## RPL34C Large ribosomal subunit protein eL34x, Arabidopsis thaliana

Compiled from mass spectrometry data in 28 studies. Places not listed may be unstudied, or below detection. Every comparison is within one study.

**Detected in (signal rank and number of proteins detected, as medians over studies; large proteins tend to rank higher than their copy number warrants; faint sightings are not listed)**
mature pollen: #670 of 3700 (1 study)
seedling (Arabidopsis thaliana with Actinacidiphila bryophytorum): #580 of 2400 (1 study)
seedling (Arabidopsis thaliana with Actinacidiphila cocklensis): #640 of 2400 (1 study)
embryo: #820 of 1900 (1 study)
root: #1600 of 6600 (5 studies, 170 to 4300)
rosette: #1000 of 2500 (1 study)
whole plant: #1900 of 4800 (4 studies, 700 to 3200)
seedling: #2100 of 4300 (9 studies, middle half 540 to 2800)
leaf: #2300 of 3800 (2 studies, 1600 to 3000)
seed: #3300 of 7800 (1 study)

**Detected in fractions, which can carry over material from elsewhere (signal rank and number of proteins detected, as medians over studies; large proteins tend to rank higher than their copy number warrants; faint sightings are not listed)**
seed, monosomes: #200 of 6300 (1 study)
leaf, thylakoid membranes: #570 of 2000 (1 study)

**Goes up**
imbibed (48 h) vs freshly harvested seeds, polysomal fraction [seeds of Arabidopsis thaliana accession Col-0]: 11× (n=3)

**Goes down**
Cvi-0 vs Col-0, imbibed seeds, monosomal fraction [seeds of Arabidopsis thaliana accession Cvi-0 vs seeds of Arabidopsis thaliana accession Col-0]: 10× (n=3)
Cvi-0 vs Col-0, imbibed seeds, polysomal fraction [seeds of Arabidopsis thaliana accession Cvi-0 vs seeds of Arabidopsis thaliana accession Col-0]: 5.3× (n=3)
nitrogen starvation vs control with nitrogen, in atg7 knockout [Arabidopsis thaliana plants]: 1.7× (n=4)

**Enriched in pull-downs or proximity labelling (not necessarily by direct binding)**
UV crosslinked vs non-crosslinked oligo(dT) capture [oligo(dT) RNA interactome capture pull-downs from leaves of mature Arabidopsis thaliana Col-0 plants]: quantified only in UV crosslinked (n=4)
TurboID-ROP6 pull-down vs TurboID-YFP alone, both mock-treated [streptavidin pull-downs from 7-day-old Arabidopsis thaliana seedlings expressing TurboID-Venus-ROP6 vs streptavidin pull-downs from 7-day-old Arabidopsis thaliana seedlings expressing TurboID-YFP]: 3.9× (n=3)